At1g24360, 3-oxoacyl-[acyl-carrier-protein] reductase, chloroplastic, Arabidopsis thaliana

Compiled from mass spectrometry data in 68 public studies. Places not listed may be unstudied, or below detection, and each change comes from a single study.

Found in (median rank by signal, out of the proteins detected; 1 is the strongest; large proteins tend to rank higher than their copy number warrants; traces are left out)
• seed  no. 120 of 1400 (3 studies, 65 to 200)
• root  no. 220 of 4800 (7 studies, 70 to 730)
• dry seed  no. 200 of 2800 (1 study)
• cultured cells  no. 280 of 3500 (3 studies, 200 to 590)
• embryo  no. 240 of 1900 (1 study)
• rosette  no. 350 of 3100 (4 studies, 270 to 420)
• shoot  no. 410 of 4100 (6 studies, 84 to 790)
• seedling  no. 520 of 3900 (20 studies, middle half 340 to 640)
• whole plant  no. 670 of 4600 (5 studies, 400 to 3400)
• leaf epidermis (Arabidopsis thaliana with Fusarium graminearum)  no. 620 of 3600 (1 study)
• seedling (Arabidopsis thaliana with Actinacidiphila bryophytorum)  no. 510 of 2400 (1 study)
• seedling (Arabidopsis thaliana with Actinacidiphila cocklensis)  no. 540 of 2400 (1 study)
• leaf epidermis  no. 680 of 3700 (1 study)
• cell suspension culture  no. 830 of 4800 (1 study)
• leaf  no. 560 of 2100 (17 studies, middle half 500 to 790)
• mature pollen  no. 1900 of 3700 (1 study)

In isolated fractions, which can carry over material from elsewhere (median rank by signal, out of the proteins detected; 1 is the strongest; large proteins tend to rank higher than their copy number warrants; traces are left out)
• seed, polysomes  no. 120 of 5300 (1 study)
• seed, monosomes  no. 200 of 6300 (1 study)
• leaf, chloroplasts  no. 300 of 1400 (1 study)
• shoot, thylakoids  no. 590 of 2600 (1 study)

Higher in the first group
• cold acclimation vs non-acclimated — apoplastic cell wall-associated proteins extracted with CaCl2 from rosettes of Arabidopsis thaliana accession Col-0 — 1.9x (n=4)
• Cvi-0 vs Col-0, imbibed seeds, monosomal fraction — seeds of Arabidopsis thaliana accession Cvi-0 vs seeds of Arabidopsis thaliana accession Col-0 — 4.2x (n=3)
• Cvi-0 vs Col-0, imbibed seeds, polysomal fraction — seeds of Arabidopsis thaliana accession Cvi-0 vs seeds of Arabidopsis thaliana accession Col-0 — 4.3x (n=3)

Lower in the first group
• 48 h vs 26 h after imbibition — seeds of Arabidopsis thaliana Col-0 — 2.1x (n=3)
• imbibed (48 h) vs after-ripened seeds, monosomal fraction — seeds of Arabidopsis thaliana accession Col-0 — 3.3x (n=3)
• imbibed (48 h) vs freshly harvested seeds, polysomal fraction — seeds of Arabidopsis thaliana accession Col-0 — 4.5x (n=3)
• nitrogen starvation vs control with nitrogen — Arabidopsis thaliana Col-0 plants — 3.7x (n=4)
• nitrogen starvation vs control with nitrogen, in atg5 knockout — Arabidopsis thaliana plants — 3.5x (n=4)
• carbon starvation vs control with carbon, in atg7 knockout — Arabidopsis thaliana plants — 1.6x (n=4)
• nitrogen starvation vs control with nitrogen, in atg7 knockout — Arabidopsis thaliana plants — 3.2x (n=4); this study has 2 more such comparisons

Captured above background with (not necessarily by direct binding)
• RGA-TurboID pull-down vs GFP-TurboID control — streptavidin pull-downs from Arabidopsis thaliana seedlings expressing RGA-TurboID vs streptavidin pull-downs from Arabidopsis thaliana seedlings expressing GFP-TurboID — 2.2x (n=3)